== Rattus norvegicus Adissp – Adipose-secreted signaling protein [Q4KM45] ==

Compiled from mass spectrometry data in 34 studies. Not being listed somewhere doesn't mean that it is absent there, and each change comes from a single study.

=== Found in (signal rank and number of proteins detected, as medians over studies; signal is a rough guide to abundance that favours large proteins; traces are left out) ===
- NR8383 cells; #1500 of 6000 (1 study)
- cerebellar white matter; #1400 of 4900 (1 study)
- medial amygdala; #1600 of 4500 (1 study)
- brain; #1400 of 3400 (6 studies, 1100 to 3400)
- spinal cord; #1900 of 5500 (4 studies, 1700 to 2200)
- testis; #1400 of 2900 (3 studies, 1000 to 2000)
- PC12 cells; #1500 of 2900 (2 studies, 1100 to 1900)
- hippocampus; #1900 of 4400 (4 studies, 1300 to 3000)
- visual cortex; #1300 of 1900 (1 study)
- cultured neuronal cells; #2500 of 6300 (1 study)
- cortical neurons; #2300 of 4700 (1 study)
- cerebellum molecular layer; #2500 of 5100 (1 study)
- neocortex; #2100 of 3300 (1 study)
- right ventricle; #2900 of 5300 (1 study)
- left ventricle; #3200 of 5400 (1 study)
- frontal cortex; #3300 of 5800 (2 studies, 2000 to 4600)
- heart; #3400 of 5400 (4 studies, 2200 to 4000)
- right atrium; #3500 of 5700 (1 study)
- left atrium; #3500 of 5600 (1 study)
- INS-1E cells; #5000 of 10000 (1 study)
- neurointermediate lobe of pituitary; #5000 of 7800 (1 study)

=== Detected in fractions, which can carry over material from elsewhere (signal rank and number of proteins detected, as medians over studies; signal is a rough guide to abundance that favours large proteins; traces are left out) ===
- NR8383 cells, culture medium; #150 of 780 (1 study)

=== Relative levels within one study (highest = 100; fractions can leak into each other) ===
- testis 100, lung 12, kidney 8
- fractions of INS-1E cells: cytoplasm 100, whole 29

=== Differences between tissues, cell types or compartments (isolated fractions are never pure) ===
- cytoplasm vs total lysate, in Rattus norvegicus INS-1E cells: 2.6× higher (n=3)
- nucleus vs total lysate, in Rattus norvegicus INS-1E cells: quantified only in total (n=3)
- testis vs liver, both fresh frozen, in Rattus norvegicus: quantified only in testis frozen (n=4)
- testis vs kidney, in Rattus norvegicus: 13× higher (n=4)